## Long-chain fatty acid transport protein 1 (SLC27A1) in Homo sapiens (entries 1 to 219 of 438)

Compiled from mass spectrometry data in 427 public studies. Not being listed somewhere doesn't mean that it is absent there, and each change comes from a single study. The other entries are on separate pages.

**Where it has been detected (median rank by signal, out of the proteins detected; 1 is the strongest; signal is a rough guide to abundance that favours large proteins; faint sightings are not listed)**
  myocardium  no. 240 of 2800 (1 study)
  skin tumor  no. 520 of 6500 (1 study)
  cultured adipocytes  no. 640 of 6000 (1 study)
  UPMM2 cells  no. 560 of 3000 (1 study)
  right ventricle myocardium  no. 580 of 2600 (1 study)
  UPMM3 cells  no. 660 of 3200 (1 study)
  adipocytes  no. 720 of 3700 (2 studies, 620 to 820)
  iris  no. 660 of 2800 (1 study)
  adrenal gland  no. 1200 of 6300 (3 studies, 570 to 1600)
  left ventricle  no. 1100 of 5000 (5 studies, 840 to 1600)
  skeletal muscle fibers  no. 700 of 1800 (3 studies, 480 to 720)
  heart  no. 1100 of 4300 (2 studies, 960 to 1300)
  iPSC-derived astrocytes  no. 1400 of 6800 (4 studies, 1100 to 4300)
  interventricular septum  no. 1300 of 5400 (1 study)
  right atrium  no. 1300 of 5200 (2 studies, 1200 to 1400)
  glioblastoma cells  no. 1500 of 6800 (4 studies, 780 to 2500)
  left atrial appendage  no. 870 of 2200 (1 study)
  heart left ventricle  no. 1000 of 3100 (5 studies, 940 to 1700)
  left atrium  no. 1400 of 5300 (1 study)
  valve interstitial cells  no. 1700 of 7600 (1 study)
  bile duct  no. 1400 of 4600 (1 study)
  SK-MEL-28 cells  no. 1800 of 7000 (2 studies, 1400 to 2200)
  skeletal muscle myotubes  no. 1200 of 3300 (1 study)
  brown adipocytes  no. 1200 of 3100 (1 study)
  olfactory bulb  no. 1300 of 3300 (1 study)
  carotid atherosclerotic plaque  no. 1500 of 4400 (1 study)
  subcutaneous adipose tissue  no. 1400 of 3900 (3 studies, 950 to 1900)
  synovial fibroblasts  no. 1800 of 6000 (1 study)
  left ventricle myocardium  no. 1200 of 2700 (2 studies, 550 to 1900)
  macrophages  no. 1500 of 3900 (1 study)
  skeletal muscle  no. 1200 of 2700 (11 studies, middle half 1100 to 1900)
  right atrial appendage  no. 1500 of 3900 (1 study)
  craniopharyngioma  no. 1500 of 3600 (1 study)
  dermal fibroblasts  no. 1800 of 5700 (5 studies, 1200 to 3200)
  brainstem  no. 1600 of 4000 (1 study)
  monocyte-derived macrophages  no. 1600 of 4300 (9 studies, middle half 940 to 2100)
  mature monocyte-derived dendritic cells  no. 1500 of 3800 (1 study)
  iPSC-derived macrophages  no. 2100 of 7200 (2 studies, 1500 to 2800)
  thoracic aorta  no. 2100 of 6800 (1 study)
  breast  no. 1800 of 5000 (2 studies, 1600 to 1900)
  RCC4 cells  no. 2000 of 6300 (1 study)
  retinal pigment epithelium  no. 2200 of 7100 (1 study)
  substantia nigra  no. 1800 of 5000 (2 studies, 1500 to 2100)
  bronchoalveolar lavage fluid  no. 1800 of 4600 (1 study)
  enteroids  no. 2100 of 6300 (1 study)
  skull bone marrow  no. 1800 of 4300 (1 study)
  type 2 skeletal muscle fibers  no. 1200 of 1900 (1 study)
  muscle-tendon tissue  no. 1500 of 3000 (1 study)
  ARPE-19 cells  no. 2500 of 8300 (1 study)
  blood platelets  no. 1200 of 1900 (1 study)
  jejunal enteroids  no. 2300 of 6700 (1 study)
  jejunal enterocytes  no. 2200 of 6200 (1 study)
  bone marrow mesenchymal stromal cells  no. 2000 of 4800 (2 studies, 1700 to 2200)
  perirhinal cortex  no. 2000 of 4900 (1 study)
  UPMD2 cells  no. 1600 of 3200 (1 study)
  monocyte-derived mature dendritic cells (Homo sapiens with Human alphaherpesvirus 1)  no. 1800 of 3900 (1 study)
  thyroid gland  no. 1900 of 4100 (2 studies, 1800 to 1900)
  white matter  no. 1800 of 3600 (3 studies, 1500 to 1900)
  NCI-H929 cells  no. 2700 of 8500 (1 study)
  urothelial cells (Homo sapiens with BK polyomavirus)  no. 2600 of 7500 (1 study)
  iPSC-derived microglia  no. 2400 of 6700 (2 studies, 2400 to 2500)
  monocytes (Homo sapiens with Zika virus)  no. 1600 of 2800 (1 study)
  differentiated neural progenitor cells  no. 2300 of 5900 (1 study)
  temporal cortex  no. 2100 of 4800 (2 studies, 1600 to 2600)
  air-liquid interface bronchial epithelial cultures (Homo sapiens with Rhinovirus C)  no. 1300 of 1900 (1 study)
  monocyte-derived mature dendritic cells  no. 1900 of 3900 (1 study)
  tumor  no. 2400 of 6200 (1 study)
  visceral adipose tissue  no. 1500 of 2400 (2 studies, 1300 to 1600)
  urothelial cells  no. 2600 of 7500 (1 study)
  pheochromocytoma cells  no. 1800 of 3600 (1 study)
  SGBS preadipocytes  no. 1600 of 2600 (1 study)
  pancreas  no. 2500 of 6300 (2 studies, 1500 to 3400)
  cerebral organoids  no. 2600 of 6800 (5 studies, 1800 to 4300)
  glioma stem cells  no. 2900 of 8500 (2 studies, 2400 to 3400)
  microglia  no. 2700 of 7200 (1 study)
  astrocytes  no. 2400 of 5600 (1 study)
  D283 Med cells  no. 3100 of 9600 (1 study)
  kidney  no. 2300 of 5200 (2 studies, 1900 to 2700)
  MRC-5 cells (Homo sapiens with Simian adenovirus Y25 with Severe acute respiratory syndrome coronavirus 2)  no. 2500 of 5900 (1 study)
  monocytes  no. 1900 of 3400 (2 studies, 1500 to 2300)
  lung  no. 2800 of 7300 (4 studies, 1800 to 4200)
  prefrontal cortex  no. 3100 of 8500 (1 study)
  patient-derived tumoroids  no. 2700 of 6600 (1 study)
  honeycomb cyst airway  no. 2000 of 3500 (1 study)
  medulloblastoma tumor  no. 3000 of 8300 (1 study)
  iPSC-derived neural cells  no. 3000 of 8300 (1 study)
  prostate cancer organoids  no. 2800 of 7100 (1 study)
  prostate cancer cells  no. 3300 of 9600 (1 study)
  vertebra bone marrow  no. 2500 of 5400 (1 study)
  meninges  no. 1900 of 3100 (1 study)
  LGG275 astrocytoma cells  no. 2500 of 5300 (1 study)
  pancreatic tumor epithelium  no. 1900 of 3200 (1 study)
  hepatic stellate cells  no. 2800 of 6400 (1 study)
  epidermis  no. 1800 of 2600 (1 study)
  intrahepatic cholangiocarcinoma cell lines  no. 1800 of 2700 (1 study)
  MRC-5 cells  no. 2700 of 5900 (1 study)
  osteoblasts  no. 3000 of 7100 (1 study)
  exocrine pancreas  no. 2700 of 5800 (2 studies)
  fibroblasts (Homo sapiens with Murine respirovirus)  no. 3100 of 7300 (1 study)
  adipose tissue mast cells  no. 2000 of 3000 (1 study)
  endothelial colony forming cells  no. 3300 of 8300 (1 study)
  U-87 MG cells  no. 2500 of 4900 (2 studies, 1300 to 3700)
  nasal epithelium ALI culture  no. 2400 of 4300 (1 study)
  melanoma  no. 3100 of 7300 (3 studies, 1700 to 4900)
  SaOS-2 cells  no. 3000 of 7000 (1 study)
  soleus muscle  no. 2500 of 4700 (2 studies, 1100 to 3900)
  skin mast cells  no. 2000 of 2900 (1 study)
  proximal tubular epithelial cells  no. 2900 of 6400 (1 study)
  HCC1937 cells  no. 2300 of 4100 (1 study)
  bronchial epithelial cells  no. 2200 of 3700 (1 study)
  keratinocytes  no. 2400 of 4500 (2 studies, 2200 to 2700)
  nasal epithelium ALI culture (Homo sapiens with Severe acute respiratory syndrome coronavirus 2)  no. 2400 of 4300 (1 study)
  cerebral cortex  no. 2700 of 5600 (3 studies, 2600 to 3200)
  GSC456 glioblastoma stem cells  no. 3100 of 7000 (1 study)
  MV4-11 cells  no. 3200 of 7400 (3 studies, 2700 to 4200)
  breast tumor  no. 2500 of 4700 (4 studies, 1000 to 3100)
  mature monocyte-derived dendritic cells (Homo sapiens with human herpesvirus 2)  no. 2300 of 3800 (1 study)
  intestinal epithelial cell monolayers  no. 2800 of 5500 (1 study)
  SK-MEL-2 cells  no. 3000 of 6600 (1 study)
  exocrine pancreas parenchyma  no. 2900 of 5900 (1 study)
  lung tumor  no. 2900 of 5800 (2 studies, 2400 to 3400)
  brain  no. 2600 of 4900 (4 studies, 2000 to 3000)
  monocyte-derived mature dendritic cells (Homo sapiens with Human alphaherpesvirus 2)  no. 2400 of 3900 (1 study)
  anterior lens capsule  no. 2800 of 5500 (1 study)
  MDA-MB-468 cells  no. 3600 of 8800 (2 studies, 3500 to 3700)
  fibroblasts  no. 3100 of 6800 (5 studies, 2800 to 4300)
  occipital cortex  no. 2400 of 3800 (1 study)
  parietal cortex  no. 2300 of 3700 (1 study)
  synovial membrane  no. 3200 of 7000 (1 study)
  patient-derived glioblastoma cells  no. 2400 of 4100 (1 study)
  induced hepatocytes  no. 2900 of 5900 (1 study)
  astrocytes (Homo sapiens with Severe acute respiratory syndrome coronavirus 2)  no. 2900 of 5600 (1 study)
  Tig120 fibroblasts  no. 2300 of 3500 (1 study)
  CA1 region of hippocampus  no. 2800 of 5300 (1 study)
  neural stem cells  no. 3500 of 8400 (2 studies, 3400 to 3700)
  kidney tubules  no. 2700 of 5000 (1 study)
  astrocytes (Homo sapiens with Human immunodeficiency virus 1 with Severe acute respiratory syndrome coronavirus 2)  no. 2900 of 5600 (1 study)
  diffuse intrinsic pontine glioma cells  no. 2200 of 3300 (1 study)
  cerebellum  no. 2400 of 3800 (2 studies, 2200 to 2600)
  dermal microvascular endothelial cells  no. 3100 of 6500 (1 study)
  pancreatic stroma  no. 2800 of 5300 (1 study)
  MEL202 R625G-DEG cells  no. 3500 of 7900 (1 study)
  skin fibroblasts  no. 2600 of 4500 (6 studies, 1300 to 3600)
  HEK293T cells  no. 3600 of 8500 (3 studies, 3300 to 5500)
  hepatocytes  no. 2800 of 5100 (3 studies, 2500 to 2900)
  entorhinal cortex  no. 2800 of 4800 (1 study)
  pancreatic tumor  no. 3600 of 8200 (2 studies, 2400 to 4800)
  Calu-3 cells (Homo sapiens with Severe acute respiratory syndrome coronavirus 2)  no. 3400 of 7400 (4 studies, 2500 to 4100)
  ovarian tumor  no. 3400 of 7300 (3 studies, 3000 to 3800)
  temporal artery  no. 2600 of 4200 (1 study)
  testis  no. 3000 of 5700 (1 study)
  kidney tubulointerstitium  no. 3300 of 6800 (1 study)
  bone marrow stromal stem cells  no. 2400 of 3700 (1 study)
  hippocampus  no. 2800 of 4700 (2 studies, 2700 to 2900)
  MDA-MB-415 cells  no. 2600 of 4000 (1 study)
  midbrain organoids  no. 3200 of 6300 (1 study)
  skull  no. 2600 of 4200 (2 studies, 1900 to 3400)
  N/TERT-1 keratinocytes  no. 3400 of 6900 (1 study)
  skin  no. 2900 of 5000 (4 studies, 1600 to 3300)
  high-grade glioma  no. 2800 of 4600 (1 study)
  renal proximal tubular epithelial cells  no. 3500 of 7500 (1 study)
  renal proximal tubular epithelial cells (Homo sapiens with BK polyomavirus)  no. 3500 of 7500 (1 study)
  aortic valve  no. 2500 of 3800 (1 study)
  granulosa cells  no. 3100 of 5700 (1 study)
  iPSC-derived astrocytes (Homo sapiens with JC polyomavirus)  no. 3600 of 7600 (1 study)
  TIG-3 cells  no. 3400 of 6700 (1 study)
  liver sinusoidal endothelial cells  no. 3400 of 6800 (1 study)
  peripheral blood mononuclear cells  no. 3300 of 6300 (3 studies, 2900 to 3800)
  MIA PaCa-2 cells  no. 3500 of 7000 (3 studies, 2100 to 5100)
  pancreatic islets  no. 3500 of 6900 (1 study)
  medulloblastoma  no. 3700 of 7700 (2 studies, 3000 to 4300)
  2-cell embryo  no. 3300 of 6100 (1 study)
  CD4+ T cells  no. 3700 of 7700 (1 study)
  MDA-MB-231 cells  no. 3500 of 6800 (8 studies, middle half 2800 to 3800)
  THP-1 macrophages (Homo sapiens with Vaccinia virus)  no. 3600 of 7200 (1 study)
  U2OS cells  no. 3600 of 7400 (9 studies, middle half 3300 to 3800)
  pelvis bone marrow  no. 3100 of 5500 (1 study)
  LNCaP cells  no. 3700 of 7600 (2 studies, 3600 to 3700)
  intermediate monocytes  no. 2700 of 4100 (1 study)
  BT-20 cells  no. 3900 of 8100 (1 study)
  OE33 cells  no. 3200 of 5500 (1 study)
  articular chondrocytes  no. 3700 of 7200 (1 study)
  U251 cells  no. 3500 of 6600 (2 studies, 3500 to 3600)
  IMR-90 cells  no. 3800 of 7500 (1 study)
  Calu-3 cells  no. 3800 of 7400 (2 studies, 3700 to 3800)
  nasal mucosa  no. 2800 of 4000 (1 study)
  LM2 cells  no. 3700 of 7100 (1 study)
  mammary xenograft tumor (Homo sapiens with Mus musculus)  no. 4000 of 8300 (1 study)
  cortical organoids  no. 3200 of 5500 (2 studies, 2700 to 3800)
  PC-3 cells  no. 3800 of 7500 (3 studies, 2100 to 4800)
  T47D cells  no. 3500 of 6200 (2 studies, 3400 to 3500)
  THP-1 macrophages  no. 3300 of 5600 (3 studies, 2200 to 3700)
  fibroblasts (Homo sapiens with Human betaherpesvirus 5)  no. 3700 of 6900 (1 study)
  low-grade serous ovarian carcinoma cell lines  no. 3300 of 5500 (1 study)
  PSN1 cells  no. 4200 of 8900 (1 study)
  dentate gyrus  no. 3100 of 4900 (1 study)
  Capan-2 cells  no. 3200 of 4900 (1 study)
  jejunal mucosa  no. 3600 of 6400 (1 study)
  cardiac endothelial cells  no. 4200 of 8400 (1 study)
  double-positive cells  no. 3500 of 5800 (1 study)
  KCNR cells  no. 4300 of 8700 (1 study)
  brain organoids (Homo sapiens with Oropouche virus)  no. 3300 of 5200 (1 study)
  liver endothelial cells  no. 4200 of 8400 (1 study)
  HFFF2 cells  no. 3800 of 6700 (1 study)
  A549 cells (Homo sapiens with Influenza A virus)  no. 4400 of 8800 (2 studies, 3900 to 4800)
  neurons  no. 3500 of 5800 (1 study)
  sperm  no. 3300 of 5000 (3 studies, 2600 to 4500)
  liver metastasis  no. 3900 of 7000 (1 study)
  vertebra  no. 3500 of 5700 (1 study)
  A375 cells  no. 3600 of 6000 (3 studies, 3400 to 3600)
  primary hepatocytes  no. 3400 of 5400 (2 studies, 3000 to 3800)
  H441 cells  no. 4100 of 7700 (2 studies, 3700 to 4600)
  liver  no. 3500 of 5400 (6 studies, 1600 to 3900)
  germinal vesicle oocytes  no. 3600 of 6000 (1 study)
  hTERT RPE-1 cells  no. 4200 of 7800 (2 studies, 3300 to 5100)
  Mast97 cells  no. 4400 of 8700 (1 study)
  iPSC-derived cardiomyocytes  no. 4400 of 8600 (2 studies, 4200 to 4600)
  AML cells  no. 3800 of 6300 (2 studies, 3700 to 3800)
  intestinal organoid monolayers (Homo sapiens with microbial community)  no. 3800 of 6300 (1 study)